**Staphylococcus aureus Putative universal stress protein SAOUHSC_01819 (SAOUHSC_01819)**

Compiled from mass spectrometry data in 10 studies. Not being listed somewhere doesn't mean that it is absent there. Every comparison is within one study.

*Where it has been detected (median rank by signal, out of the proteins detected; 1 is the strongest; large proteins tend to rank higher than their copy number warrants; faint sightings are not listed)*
* cultured cells  #110 of 1400 (9 studies, middle half 62 to 150)

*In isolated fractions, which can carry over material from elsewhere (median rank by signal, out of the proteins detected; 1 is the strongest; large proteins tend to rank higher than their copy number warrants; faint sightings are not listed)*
* cultured cells, cell surface  #25 of 750 (1 study)

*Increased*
* stationary phase vs exponential phase — Staphylococcus aureus NCTC8325 cultures in Mueller-Hinton broth — 4× (n=4)
* A549 cell infection environment vs TSB medium — ciprofloxacin-resistant Staphylococcus aureus (strain NCTC 8325 background) — 7.5× (n=3)
* A549 cell infection environment vs TSB medium — ciprofloxacin-sensitive Staphylococcus aureus (strain NCTC 8325 background) — 2× (n=3)
* monensin-resistant mutant 4 vs susceptible parent strain — Staphylococcus aureus USA300 JE2 strains grown in Mueller-Hinton broth — 1.4× (n=2)

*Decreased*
* ciprofloxacin-resistant vs ciprofloxacin-sensitive strain, both in TSB medium — ciprofloxacin-resistant Staphylococcus aureus (strain NCTC 8325 background) vs ciprofloxacin-sensitive Staphylococcus aureus (strain NCTC 8325 background) — 3.1× (n=3)

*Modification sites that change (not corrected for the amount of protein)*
* S126 phosphorylation (Q2FXL6): acidic pH 5.5 vs pH 7.4, wild type — Staphylococcus aureus NCTC 8325 cells — 2.4× lower (n=4)
* S130 phosphorylation (Q2FXL6): acidic pH 5.5 vs pH 7.4, wild type — Staphylococcus aureus NCTC 8325 cells — 2.2× lower (n=4)
* S43 phosphorylation (Q2FXL6): acidic pH 5.5 vs pH 7.4, wild type — Staphylococcus aureus NCTC 8325 cells — 3.5× lower (n=4)
* S47 phosphorylation (Q2FXL6): stp deletion vs wild type — Staphylococcus aureus cultures exposed to acidic DMEM — 3.4× higher (n=4)
* S48 phosphorylation (Q2FXL6): acidic pH 5.5 vs pH 7.4, wild type — Staphylococcus aureus NCTC 8325 cells — 2.1× lower (n=4)
* S91 phosphorylation (Q2FXL6): acidic pH 5.5 vs pH 7.4, wild type — Staphylococcus aureus NCTC 8325 cells — 4.7× lower (n=4)
* T157 phosphorylation (Q2FXL6): stp deletion vs wild type — Staphylococcus aureus cultures exposed to acidic DMEM — 39× higher (n=4)
* T157 phosphorylation (Q2FXL6): pknB deletion vs wild type — Staphylococcus aureus cultures exposed to acidic DMEM — 2× lower (n=4)
* T157 phosphorylation (Q2FXL6): stp deletion vs wild type, both at pH 5.5 — Staphylococcus aureus NCTC 8325 cells — 93× higher (n=4)
* T158 phosphorylation (Q2FXL6): stp deletion vs wild type, both at pH 5.5 — Staphylococcus aureus NCTC 8325 cells — 110× higher (n=4)
* T85 phosphorylation (Q2FXL6): acidic pH 5.5 vs pH 7.4, wild type — Staphylococcus aureus NCTC 8325 cells — 3.8× lower (n=4)
* Y52 phosphorylation (Q2FXL6): acidic pH 5.5 vs pH 7.4, wild type — Staphylococcus aureus NCTC 8325 cells — 1.8× higher (n=4)